Protein abundance in human SK-MEL-147 melanoma cells (rows 1–419 of 7962)

SK-MEL-147 is a human melanoma cell line. It was profiled in a panel of cancer lines chosen to span different levels of the CDP-diacylglycerol synthase paralogues CDS1 and CDS2, whose combined loss is lethal.

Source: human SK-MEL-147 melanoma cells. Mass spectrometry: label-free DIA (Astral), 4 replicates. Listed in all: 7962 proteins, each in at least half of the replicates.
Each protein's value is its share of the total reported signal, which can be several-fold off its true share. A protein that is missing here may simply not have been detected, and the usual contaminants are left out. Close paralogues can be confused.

1. Vimentin (VIM): 2.5%
2. Tubulin alpha-1C chain (TUBA1C/TUBA1A): 1.2%
3. Actin, cytoplasmic 1 (ACTB/ACTG1): 1%
4. Elongation factor 1-alpha 2 (EEF1A2/EEF1A1P5/EEF1A1): 0.99%
5. Glyceraldehyde-3-phosphate dehydrogenase (GAPDH): 0.94%
6. Putative elongation factor 1-alpha-like 3 (EEF1A1P5/EEF1A1): 0.9%
7. Histone H1t (H1-6/H1-2/H1-3/…): 0.84%
8. Histone H4 (H4C1): 0.79%
9. Ubiquitin-ribosomal protein eL40 fusion protein (UBA52/RPS27A/UBB/…): 0.78%
10. Alpha-enolase (ENO1): 0.76%
11. Histone H1.2 (H1-2/H1-3/H1-4): 0.71%
12. Nucleophosmin (NPM1): 0.69%
13. Histone H3-7 (H3-7/H3-4/H3-3A/…): 0.69%
14. Annexin A2 (ANXA2/ANXA2P2): 0.67%
15. Histone H2A type 1 (H2AC11/H2AC12/H2AC14/…): 0.6%
16. Heat shock protein HSP 90-alpha (HSP90AA1): 0.59%
17. Profilin-1 (PFN1): 0.58%
18. Elongation factor 2 (EEF2): 0.55%
19. Heat shock protein HSP 90-beta (HSP90AB1): 0.51%
20. Heat shock cognate 71 kDa protein (HSPA8): 0.43%
21. L-lactate dehydrogenase B chain (LDHB): 0.42%
22. Heterogeneous nuclear ribonucleoproteins A2/B1 (HNRNPA2B1): 0.41%
23. Fructose-bisphosphate aldolase A (ALDOA): 0.41%
24. 10 kDa heat shock protein, mitochondrial (HSPE1): 0.41%
25. Peroxiredoxin-1 (PRDX1): 0.38%
26. Cofilin-1 (CFL1): 0.38%
27. Triosephosphate isomerase (TPI1): 0.37%
28. Large ribosomal subunit protein eL31 (RPL31): 0.37%
29. 60 kDa heat shock protein, mitochondrial (HSPD1): 0.36%
30. Small ribosomal subunit protein uS10 (RPS20): 0.36%
31. Heterogeneous nuclear ribonucleoprotein A1 (HNRNPA1/HNRNPA1L2): 0.36%
32. Small ribosomal subunit protein eS25 (RPS25): 0.33%
33. Small ribosomal subunit protein uS2 (RPSA/RPSA2): 0.32%
34. High mobility group protein HMG-I/HMG-Y (HMGA1): 0.32%
35. Galectin-1 (LGALS1): 0.31%
36. Alpha-actinin-1 (ACTN1): 0.31%
37. Small ribosomal subunit protein eS19 (RPS19): 0.3%
38. High mobility group protein B1 (HMGB1/HMGB1P1): 0.29%
39. Large ribosomal subunit protein eL13 (RPL13): 0.29%
40. Pyruvate kinase PKM (PKM): 0.29%
41. Annexin A1 (ANXA1): 0.29%
42. Endoplasmic reticulum chaperone BiP (HSPA5): 0.29%
43. 14-3-3 protein zeta/delta (YWHAZ): 0.29%
44. Large ribosomal subunit protein eL19 (RPL19): 0.27%
45. Macrophage migration inhibitory factor (MIF): 0.27%
46. Exportin-2 (CSE1L): 0.27%
47. Thioredoxin (TXN): 0.27%
48. Histone H1.5 (H1-5): 0.27%
49. Peptidyl-prolyl cis-trans isomerase A (PPIA): 0.26%
50. Histone H2A type 2-B (H2AC21): 0.26%
51. Large ribosomal subunit protein eL8 (RPL7A): 0.26%
52. Heterogeneous nuclear ribonucleoprotein U (HNRNPU): 0.26%
53. Small ribosomal subunit protein eS1 (RPS3A): 0.26%
54. Small ribosomal subunit protein uS3 (RPS3): 0.26%
55. Annexin A5 (ANXA5): 0.25%
56. Peptidyl-prolyl cis-trans isomerase B (PPIB): 0.25%
57. Transgelin-2 (TAGLN2): 0.25%
58. Small ribosomal subunit protein uS4 (RPS9): 0.25%
59. Large ribosomal subunit protein eL21 (RPL21): 0.24%
60. Phosphoglycerate kinase 1 (PGK1): 0.24%
61. Heterogeneous nuclear ribonucleoprotein A3 (HNRNPA3): 0.24%
62. Large ribosomal subunit protein uL30 (RPL7): 0.24%
63. Nucleolin (NCL): 0.23%
64. Large ribosomal subunit protein eL6 (RPL6): 0.23%
65. Elongation factor 1-gamma (EEF1G): 0.23%
66. Heterogeneous nuclear ribonucleoprotein K (HNRNPK): 0.22%
67. Small ribosomal subunit protein uS13 (RPS18): 0.22%
68. Small ribosomal subunit protein eS7 (RPS7): 0.22%
69. Filamin-A (FLNA): 0.22%
70. GTP-binding nuclear protein Ran (RAN): 0.22%
71. Small ribosomal subunit protein uS5 (RPS2): 0.22%
72. Small ribosomal subunit protein uS11 (RPS14): 0.21%
73. Small ribosomal subunit protein uS8 (RPS15A): 0.21%
74. Large ribosomal subunit protein uL4 (RPL4): 0.21%
75. Large ribosomal subunit protein eL34 (RPL34): 0.21%
76. Small ribosomal subunit protein uS15 (RPS13): 0.21%
77. Large ribosomal subunit protein uL1 (RPL10A): 0.21%
78. Small ribosomal subunit protein uS12 (RPS23): 0.21%
79. Prothymosin alpha (PTMA): 0.2%
80. Heterogeneous nuclear ribonucleoprotein M (HNRNPM): 0.2%
81. Small ribosomal subunit protein eS6 (RPS6): 0.2%
82. Small ribosomal subunit protein eS27 (RPS27/RPS27L): 0.2%
83. Moesin (MSN): 0.2%
84. Tubulin beta chain (TUBB): 0.2%
85. Serine hydroxymethyltransferase, mitochondrial (SHMT2): 0.19%
86. Large ribosomal subunit protein uL5 (RPL11): 0.19%
87. T-complex protein 1 subunit theta (CCT8): 0.19%
88. Tubulin alpha-4A chain (TUBA4A): 0.19%
89. Calreticulin (CALR): 0.19%
90. Myosin-9 (MYH9): 0.19%
91. Large ribosomal subunit protein eL24 (RPL24): 0.18%
92. Protein disulfide-isomerase A3 (PDIA3): 0.18%
93. Histone H2A.Z (H2AZ1/H2AZ2): 0.18%
94. Small ribosomal subunit protein eS28 (RPS28): 0.18%
95. 14-3-3 protein beta/alpha (YWHAB): 0.18%
96. Large ribosomal subunit protein uL23 (RPL23A): 0.18%
97. L-lactate dehydrogenase A chain (LDHA): 0.18%
98. Large ribosomal subunit protein uL14 (RPL23): 0.18%
99. Large ribosomal subunit protein uL10 (RPLP0/RPLP0P6): 0.18%
100. Eukaryotic initiation factor 4A-I (EIF4A1): 0.17%
101. Large ribosomal subunit protein uL11 (RPL12): 0.17%
102. ATP synthase F(1) complex subunit alpha, mitochondrial (ATP5F1A): 0.17%
103. Large ribosomal subunit protein eL20 (RPL18A): 0.17%
104. Small ribosomal subunit protein eS4, X isoform (RPS4X): 0.17%
105. Plectin (PLEC): 0.17%
106. Tropomyosin alpha-3 chain (TPM3): 0.17%
107. Large ribosomal subunit protein eL18 (RPL18): 0.17%
108. Tubulin alpha-8 chain (TUBA8/TUBA1C/TUBA3E/…): 0.16%
109. Ubiquitin-like FUBI-ribosomal protein eS30 fusion protein (FAU): 0.16%
110. SERPINE1 mRNA-binding protein 1 (SERBP1): 0.16%
111. Large ribosomal subunit protein eL30 (RPL30): 0.16%
112. Small ribosomal subunit protein uS17 (RPS11): 0.16%
113. Histone H3.1t (H3-4/H3-3A/H3C1/…): 0.16%
114. Small ribosomal subunit protein eS8 (RPS8): 0.16%
115. Large ribosomal subunit protein uL3 (RPL3): 0.16%
116. Tubulin beta-4B chain (TUBB4B): 0.16%
117. Large ribosomal subunit protein eL22 (RPL22): 0.16%
118. Large ribosomal subunit protein eL14 (RPL14): 0.16%
119. T-complex protein 1 subunit beta (CCT2): 0.16%
120. CD44 antigen (CD44): 0.15%
121. T-complex protein 1 subunit delta (CCT4): 0.15%
122. Nucleoside diphosphate kinase B (NME2/NME2P1): 0.15%
123. Large ribosomal subunit protein uL22 (RPL17): 0.15%
124. Non-selective voltage-gated ion channel VDAC1 (VDAC1): 0.15%
125. Large ribosomal subunit protein eL28 (RPL28): 0.15%
126. Transforming protein RhoA (RHOA/RHOC): 0.15%
127. Alpha-actinin-4 (ACTN4): 0.15%
128. Transketolase (TKT): 0.15%
129. Putative small nuclear ribonucleoprotein G-like protein 15 (SNRPGP15/SNRPG): 0.15%
130. Large ribosomal subunit protein P2 (RPLP2): 0.15%
131. 14-3-3 protein epsilon (YWHAE): 0.15%
132. Cysteine and glycine-rich protein 1 (CSRP1): 0.14%
133. Nucleosome assembly protein 1-like 1 (NAP1L1): 0.14%
134. Large ribosomal subunit protein eL29 (RPL29): 0.14%
135. ATP synthase F(1) complex subunit beta, mitochondrial (ATP5F1B): 0.14%
136. Large ribosomal subunit protein eL15 (RPL15): 0.14%
137. Neuroblast differentiation-associated protein AHNAK (AHNAK): 0.14%
138. Large ribosomal subunit protein uL18 (RPL5): 0.14%
139. Endoplasmin (HSP90B1): 0.14%
140. Adenosylhomocysteinase (AHCY): 0.14%
141. Protein SET (SET/SETSIP): 0.14%
142. Probable ATP-dependent RNA helicase DDX5 (DDX5): 0.13%
143. Heterogeneous nuclear ribonucleoprotein D0 (HNRNPD): 0.13%
144. Small ribosomal subunit protein RACK1 (RACK1): 0.13%
145. T-complex protein 1 subunit epsilon (CCT5): 0.13%
146. Small ribosomal subunit protein uS9 (RPS16): 0.13%
147. Serpin H1 (SERPINH1): 0.13%
148. Translationally-controlled tumor protein (TPT1): 0.13%
149. Eukaryotic translation initiation factor 5A-2 (EIF5A2/EIF5A/EIF5AL1): 0.13%
150. Ribosomal protein eL42-like (RPL36AL/RPL36A): 0.13%
151. Large ribosomal subunit protein uL24 (RPL26/RPL26L1): 0.13%
152. Prelamin-A/C (LMNA): 0.13%
153. Heterogeneous nuclear ribonucleoprotein L (HNRNPL): 0.13%
154. Malate dehydrogenase, mitochondrial (MDH2): 0.12%
155. Elongation factor 1-delta (EEF1D): 0.12%
156. Voltage-gated monoatomic cation channel TMEM109 (TMEM109): 0.12%
157. Large ribosomal subunit protein eL27 (RPL27): 0.12%
158. SH3 domain-binding glutamic acid-rich-like protein 3 (SH3BGRL3): 0.12%
159. Elongation factor 1-beta (EEF1B2): 0.12%
160. Large ribosomal subunit protein uL13 (RPL13A): 0.12%
161. Malate dehydrogenase, cytoplasmic (MDH1): 0.12%
162. 14-3-3 protein theta (YWHAQ): 0.12%
163. Protein disulfide-isomerase (P4HB): 0.12%
164. Chloride intracellular channel protein 1 (CLIC1): 0.12%
165. Myosin regulatory light polypeptide 9 (MYL9/MYL12B/MYL12A): 0.12%
166. Small ubiquitin-related modifier 3 (SUMO3/SUMO2/SUMO4): 0.12%
167. Complement component 1 Q subcomponent-binding protein, mitochondrial (C1QBP): 0.12%
168. Rho GDP-dissociation inhibitor 1 (ARHGDIA): 0.12%
169. Large ribosomal subunit protein uL2 (RPL8): 0.12%
170. Proliferation-associated protein 2G4 (PA2G4): 0.12%
171. Myosin light polypeptide 6 (MYL6): 0.12%
172. Small ribosomal subunit protein eS12 (RPS12): 0.12%
173. Small ribosomal subunit protein eS17 (RPS17): 0.12%
174. Filamin-B (FLNB): 0.12%
175. Eukaryotic translation initiation factor 5A-1 (EIF5A/EIF5AL1): 0.12%
176. Peptidyl-prolyl cis-trans isomerase FKBP1A (FKBP1A): 0.11%
177. Tropomyosin alpha-4 chain (TPM4): 0.11%
178. Fatty acid synthase (FASN): 0.11%
179. Rab GDP dissociation inhibitor beta (GDI2): 0.11%
180. Elongation factor Tu, mitochondrial (TUFM): 0.11%
181. Stress-70 protein, mitochondrial (HSPA9): 0.11%
182. T-complex protein 1 subunit zeta (CCT6A): 0.11%
183. Ran-specific GTPase-activating protein (RANBP1): 0.11%
184. Small ribosomal subunit protein eS21 (RPS21): 0.11%
185. Inosine-5'-monophosphate dehydrogenase 2 (IMPDH2): 0.11%
186. 26S proteasome non-ATPase regulatory subunit 2 (PSMD2): 0.11%
187. Small ribosomal subunit protein uS7 (RPS5): 0.11%
188. Transaldolase (TALDO1): 0.11%
189. Aspartate aminotransferase, mitochondrial (GOT2): 0.1%
190. Hsp90 co-chaperone Cdc37 (CDC37): 0.1%
191. Microtubule-associated protein RP/EB family member 1 (MAPRE1): 0.1%
192. ADP-ribosylation factor 4 (ARF4): 0.1%
193. Metallothionein-2 (MT2A/MT1E/MT1G/…): 0.1%
194. Flap endonuclease 1 (FEN1): 0.1%
195. Adenylyl cyclase-associated protein 1 (CAP1): 0.099%
196. Large ribosomal subunit protein eL33 (RPL35A): 0.099%
197. Glucose-6-phosphate isomerase (GPI): 0.099%
198. X-ray repair cross-complementing protein 6 (XRCC6): 0.099%
199. Myristoylated alanine-rich C-kinase substrate (MARCKS): 0.098%
200. Lysine--tRNA ligase (KARS1): 0.098%
201. 14-3-3 protein gamma (YWHAG): 0.098%
202. Prohibitin-2 (PHB2): 0.097%
203. Calnexin (CANX): 0.096%
204. Large ribosomal subunit protein uL6 (RPL9): 0.096%
205. Nucleolar RNA helicase 2 (DDX21): 0.096%
206. Glutathione S-transferase P (GSTP1): 0.094%
207. Coronin-1C (CORO1C): 0.092%
208. Splicing factor, proline- and glutamine-rich (SFPQ): 0.091%
209. Small nuclear ribonucleoprotein Sm D3 (SNRPD3): 0.091%
210. Proliferating cell nuclear antigen (PCNA): 0.091%
211. Nucleolar and coiled-body phosphoprotein 1 (NOLC1): 0.091%
212. Activated RNA polymerase II transcriptional coactivator p15 (SUB1): 0.09%
213. E3 ubiquitin-protein ligase BRE1A (RNF20): 0.09%
214. Small nuclear ribonucleoprotein Sm D2 (SNRPD2): 0.089%
215. Large ribosomal subunit protein uL29 (RPL35): 0.088%
216. Tropomyosin alpha-1 chain (TPM1): 0.088%
217. Nascent polypeptide-associated complex subunit alpha, muscle-specific form (NACA): 0.088%
218. Non-POU domain-containing octamer-binding protein (NONO): 0.087%
219. Ubiquitin-conjugating enzyme E2 N (UBE2N/UBE2NL): 0.087%
220. Ras GTPase-activating-like protein IQGAP1 (IQGAP1): 0.086%
221. Bifunctional phosphoribosylaminoimidazole carboxylase/phosphoribosylaminoimidazole succinocarboxamide synthetase (PAICS): 0.086%
222. Small ribosomal subunit protein uS19 (RPS15): 0.085%
223. Heterogeneous nuclear ribonucleoprotein D-like (HNRNPDL): 0.084%
224. Small ribosomal subunit protein eS10 (RPS10): 0.082%
225. Adenosine 5'-monophosphoramidase HINT1 (HINT1): 0.081%
226. RNA-binding protein FUS (FUS): 0.081%
227. T-complex protein 1 subunit eta (CCT7): 0.081%
228. Ubiquitin carboxyl-terminal hydrolase isozyme L1 (UCHL1): 0.08%
229. Polyadenylate-binding protein 1 (PABPC1/PABPC3): 0.08%
230. Transcription intermediary factor 1-beta (TRIM28): 0.08%
231. Non-selective voltage-gated ion channel VDAC2 (VDAC2): 0.08%
232. Protein disulfide-isomerase A6 (PDIA6): 0.079%
233. Large ribosomal subunit protein eL32 (RPL32): 0.079%
234. Small ubiquitin-related modifier 5 (SUMO1P1/SUMO1): 0.079%
235. Poly(rC)-binding protein 1 (PCBP1): 0.078%
236. Serine/threonine-protein phosphatase 2A 65 kDa regulatory subunit A alpha isoform (PPP2R1A): 0.078%
237. Large ribosomal subunit protein eL36 (RPL36): 0.078%
238. Small ubiquitin-related modifier 2 (SUMO2): 0.077%
239. Phosphatidylethanolamine-binding protein 1 (PEBP1): 0.077%
240. Polyadenylate-binding protein 1-like (PABPC1L/PABPC1/PABPC5): 0.077%
241. Histone H2AX (H2AX): 0.077%
242. ADP-ribosylation factor 1 (ARF1/ARF3): 0.077%
243. T-complex protein 1 subunit gamma (CCT3): 0.077%
244. THO complex subunit 4 (ALYREF): 0.077%
245. Farnesyl pyrophosphate synthase (FDPS): 0.077%
246. High mobility group protein B2 (HMGB2): 0.076%
247. Serine/threonine-protein phosphatase PP1-beta catalytic subunit (PPP1CB/PPP1CA/PPP1CC): 0.076%
248. Cystatin-B (CSTB): 0.076%
249. Lactoylglutathione lyase (GLO1): 0.076%
250. Acidic leucine-rich nuclear phosphoprotein 32 family member B (ANP32B): 0.076%
251. Parathymosin (PTMS): 0.075%
252. Polypyrimidine tract-binding protein 1 (PTBP1): 0.075%
253. Interleukin enhancer-binding factor 3 (ILF3): 0.075%
254. Eukaryotic translation initiation factor 2 subunit 1 (EIF2S1): 0.074%
255. Lamin-B1 (LMNB1): 0.074%
256. Heat shock 70 kDa protein 4 (HSPA4): 0.073%
257. Small ribosomal subunit protein uS14 (RPS29): 0.073%
258. Coactosin-like protein (COTL1): 0.072%
259. Phosphoglycerate mutase 1 (PGAM1): 0.072%
260. Calponin-3 (CNN3): 0.072%
261. Heterogeneous nuclear ribonucleoproteins C1/C2 (HNRNPC): 0.071%
262. Parkinson disease protein 7 (PARK7): 0.071%
263. Caldesmon (CALD1): 0.071%
264. ATP-dependent 6-phosphofructokinase, platelet type (PFKP): 0.071%
265. Heat shock 70 kDa protein 1-like (HSPA1L/HSPA1A/HSPA1B): 0.07%
266. Ras GTPase-activating protein-binding protein 1 (G3BP1): 0.07%
267. FACT complex subunit SPT16 (SUPT16H): 0.069%
268. Interleukin enhancer-binding factor 2 (ILF2): 0.069%
269. Ubiquitin-like modifier-activating enzyme 1 (UBA1): 0.069%
270. Zinc finger E-box-binding homeobox 1 (ZEB1): 0.069%
271. Eukaryotic translation initiation factor 3 subunit I (EIF3I): 0.069%
272. X-ray repair cross-complementing protein 5 (XRCC5): 0.068%
273. Ezrin (EZR): 0.068%
274. Dolichyl-diphosphooligosaccharide--protein glycosyltransferase subunit 1 (RPN1): 0.068%
275. ATP-dependent RNA helicase A (DHX9): 0.068%
276. 26S proteasome regulatory subunit 4 (PSMC1): 0.068%
277. Poly(rC)-binding protein 2 (PCBP2): 0.067%
278. ATP-binding cassette sub-family B member 6 (ABCB6): 0.067%
279. RuvB-like 1 (RUVBL1): 0.067%
280. Transcription factor BTF3 (BTF3): 0.066%
281. Src substrate cortactin (CTTN): 0.065%
282. rRNA 2'-O-methyltransferase fibrillarin (FBL): 0.065%
283. Ubiquitin-like protein NEDD8 (NEDD8): 0.065%
284. Importin-5 (IPO5): 0.064%
285. Peptide deformylase, mitochondrial (PDF): 0.064%
286. Small ribosomal subunit protein eS24 (RPS24): 0.064%
287. Stathmin-2 (STMN2): 0.064%
288. Far upstream element-binding protein 1 (FUBP1): 0.063%
289. Bifunctional purine biosynthesis protein ATIC (ATIC): 0.063%
290. 6-phosphogluconate dehydrogenase, decarboxylating (PGD): 0.063%
291. Importin subunit beta-1 (KPNB1): 0.063%
292. Ras-related protein Rab-7a (RAB7A): 0.063%
293. Pre-mRNA-processing factor 19 (PRPF19): 0.063%
294. S-formylglutathione hydrolase (ESD): 0.063%
295. Thioredoxin-dependent peroxide reductase, mitochondrial (PRDX3): 0.063%
296. Protein transport protein Sec61 subunit beta (SEC61B): 0.062%
297. ELAV-like protein 1 (ELAVL1): 0.062%
298. Ras-related C3 botulinum toxin substrate 1 (RAC1/RAC3/RAC2): 0.062%
299. Glucosidase 2 subunit beta (PRKCSH): 0.062%
300. Putative protein FAM10A4 (ST13P4/ST13P5/ST13): 0.062%
301. Tumor protein D54 (TPD52L2): 0.062%
302. Serine/arginine-rich splicing factor 7 (SRSF7): 0.061%
303. Myosin regulatory light chain 12B (MYL12B/MYL12A): 0.061%
304. Ubiquitin-conjugating enzyme E2 D3 (UBE2D3/UBE2D2): 0.061%
305. Large ribosomal subunit protein eL37 (RPL37): 0.061%
306. Solute carrier family 25 member 3 (SLC25A3): 0.061%
307. Heat shock protein 105 kDa (HSPH1): 0.06%
308. Integrin beta-1 (ITGB1): 0.06%
309. Filamin-C (FLNC): 0.06%
310. Chromobox protein homolog 3 (CBX3): 0.06%
311. Signal recognition particle 14 kDa protein (SRP14): 0.06%
312. Stathmin (STMN1): 0.059%
313. Acidic leucine-rich nuclear phosphoprotein 32 family member A (ANP32A): 0.059%
314. Phosphoserine aminotransferase (PSAT1): 0.059%
315. Clathrin heavy chain 1 (CLTC): 0.059%
316. Serine/arginine-rich splicing factor 3 (SRSF3): 0.058%
317. Annexin A6 (ANXA6): 0.058%
318. Heterogeneous nuclear ribonucleoprotein F (HNRNPF): 0.058%
319. Hepatoma-derived growth factor (HDGF): 0.058%
320. DNA polymerase delta catalytic subunit (POLD1): 0.057%
321. Perilipin-3 (PLIN3): 0.057%
322. Prohibitin 1 (PHB1): 0.057%
323. Heat shock 70 kDa protein 1A (HSPA1A/HSPA1B): 0.057%
324. Cyclin-dependent kinase 1 (CDK1): 0.057%
325. WD repeat-containing protein 1 (WDR1): 0.057%
326. Heterogeneous nuclear ribonucleoprotein Q (SYNCRIP): 0.057%
327. Proteasome subunit beta type-5 (PSMB5): 0.057%
328. Proteasome subunit alpha type-1 (PSMA1): 0.056%
329. T-complex protein 1 subunit alpha (TCP1): 0.056%
330. Nestin (NES): 0.056%
331. Neutral alpha-glucosidase AB (GANAB): 0.056%
332. Trifunctional purine biosynthetic protein adenosine-3 (GART): 0.056%
333. ATP-citrate synthase (ACLY): 0.056%
334. Caprin-1 (CAPRIN1): 0.056%
335. Transformer-2 protein homolog beta (TRA2B): 0.055%
336. Transitional endoplasmic reticulum ATPase (VCP): 0.055%
337. Proteasome subunit alpha type-2 (PSMA2): 0.055%
338. F-actin-capping protein subunit beta (CAPZB): 0.055%
339. Heat shock protein beta-1 (HSPB1): 0.055%
340. DNA replication licensing factor MCM4 (MCM4): 0.055%
341. Nucleosome assembly protein 1-like 4 (NAP1L4): 0.055%
342. Non-histone chromosomal protein HMG-14 (HMGN1): 0.055%
343. eIF5-mimic protein 2 (BZW1): 0.055%
344. B-cell receptor-associated protein 31 (BCAP31): 0.054%
345. Plastin-2 (LCP1): 0.054%
346. Ribonuclease inhibitor (RNH1): 0.054%
347. Peroxiredoxin-6 (PRDX6): 0.054%
348. Serine/arginine-rich splicing factor 1 (SRSF1): 0.054%
349. Protein S100-A6 (S100A6): 0.054%
350. Threonine--tRNA ligase 1, cytoplasmic (TARS1): 0.054%
351. Poly [ADP-ribose] polymerase 1 (PARP1): 0.054%
352. Vinculin (VCL): 0.054%
353. Cytoplasmic dynein 1 heavy chain 1 (DYNC1H1): 0.053%
354. Core histone macro-H2A.1 (MACROH2A1): 0.053%
355. Large ribosomal subunit protein uL15 (RPL27A): 0.053%
356. Eukaryotic translation initiation factor 6 (EIF6): 0.053%
357. Lamin-B2 (LMNB2): 0.053%
358. Stress-induced-phosphoprotein 1 (STIP1): 0.053%
359. Proteasome subunit beta type-7 (PSMB7): 0.052%
360. Cytochrome c oxidase subunit 4 isoform 1, mitochondrial (COX4I1): 0.052%
361. Leucine-rich repeat-containing protein 59 (LRRC59): 0.052%
362. Protein transport protein Sec61 subunit alpha isoform 1 (SEC61A1/SEC61A2): 0.052%
363. Citrate synthase, mitochondrial (CS): 0.051%
364. KH domain-containing, RNA-binding, signal transduction-associated protein 1 (KHDRBS1): 0.051%
365. Deoxyuridine 5'-triphosphate nucleotidohydrolase, mitochondrial (DUT): 0.051%
366. Eukaryotic translation initiation factor 2 subunit 2 (EIF2S2): 0.051%
367. ATP-binding cassette sub-family D member 3 (ABCD3): 0.051%
368. cAMP-dependent protein kinase catalytic subunit beta (PRKACB/PRKACA): 0.051%
369. Cysteine and histidine-rich domain-containing protein 1 (CHORDC1): 0.051%
370. UDP-N-acetylhexosamine pyrophosphorylase (UAP1): 0.051%
371. Eukaryotic translation initiation factor 3 subunit D (EIF3D): 0.05%
372. Eukaryotic translation initiation factor 3 subunit G (EIF3G): 0.05%
373. Destrin (DSTN): 0.049%
374. Lupus La protein (SSB): 0.049%
375. Ras-related protein Rab-11B (RAB11B/RAB11A): 0.049%
376. Actin-related protein 2/3 complex subunit 4 (ARPC4): 0.049%
377. Spermine synthase (SMS): 0.049%
378. Signal recognition particle 9 kDa protein (SRP9): 0.049%
379. Actin-related protein 2 (ACTR2): 0.048%
380. Glutaredoxin-3 (GLRX3): 0.048%
381. Eukaryotic translation initiation factor 3 subunit F (EIF3F): 0.048%
382. Histone-arginine methyltransferase CARM1 (CARM1): 0.048%
383. Thioredoxin domain-containing protein 5 (TXNDC5): 0.048%
384. Proteasome subunit alpha type-3 (PSMA3): 0.047%
385. Heterogeneous nuclear ribonucleoprotein A0 (HNRNPA0): 0.047%
386. Histidine--tRNA ligase, cytoplasmic (HARS1): 0.047%
387. Serine-threonine kinase receptor-associated protein (STRAP): 0.047%
388. FACT complex subunit SSRP1 (SSRP1): 0.047%
389. C-1-tetrahydrofolate synthase, cytoplasmic (MTHFD1): 0.047%
390. Asparagine--tRNA ligase, cytoplasmic (NARS1): 0.047%
391. Serine/arginine-rich splicing factor 6 (SRSF6): 0.047%
392. S-adenosylmethionine synthase isoform type-2 (MAT2A): 0.046%
393. Cytoskeleton-associated protein 4 (CKAP4): 0.046%
394. Drebrin (DBN1): 0.046%
395. Eukaryotic translation initiation factor 2 subunit 3 (EIF2S3/EIF2S3B): 0.046%
396. Proteasome subunit beta type-2 (PSMB2): 0.046%
397. Serine/threonine-protein phosphatase 2A catalytic subunit alpha isoform (PPP2CA/PPP2CB): 0.046%
398. Eukaryotic peptide chain release factor GTP-binding subunit ERF3A (GSPT1/GSPT2): 0.046%
399. Proteasome activator complex subunit 3 (PSME3): 0.045%
400. Y-box-binding protein 1 (YBX1): 0.045%
401. Histone-binding protein RBBP7 (RBBP7/RBBP4): 0.045%
402. Ras-related protein Rab-10 (RAB10): 0.045%
403. Nuclear migration protein nudC (NUDC): 0.045%
404. Ribonucleoside-diphosphate reductase large subunit (RRM1): 0.045%
405. Proteasome subunit alpha type-5 (PSMA5): 0.045%
406. Actin-related protein 2/3 complex subunit 2 (ARPC2): 0.045%
407. LIM and SH3 domain protein 1 (LASP1): 0.045%
408. RuvB-like 2 (RUVBL2): 0.045%
409. Large ribosomal subunit protein mL39 (MRPL39): 0.045%
410. Histone H1.0 (H1-0): 0.045%
411. 26S proteasome non-ATPase regulatory subunit 11 (PSMD11): 0.044%
412. Alanine--tRNA ligase, cytoplasmic (AARS1): 0.044%
413. Large ribosomal subunit protein uL16 (RPL10): 0.044%
414. Calmodulin-1 (CALM1/CALM2/CALM3): 0.044%
415. Rootletin (CROCC): 0.044%
416. Proteasome subunit alpha type-6 (PSMA6): 0.044%
417. Prostaglandin E synthase 3 (PTGES3): 0.043%
418. ATP-binding cassette sub-family E member 1 (ABCE1): 0.043%
419. ATP-dependent RNA helicase DHX15 (DHX15): 0.043%

Vimentin is the most abundant protein, fitting a melanoma line of mesenchymal character, and keratins are not among the top entries. Glycolytic enzymes, histones, chaperones and ribosomal proteins make up most of the rest.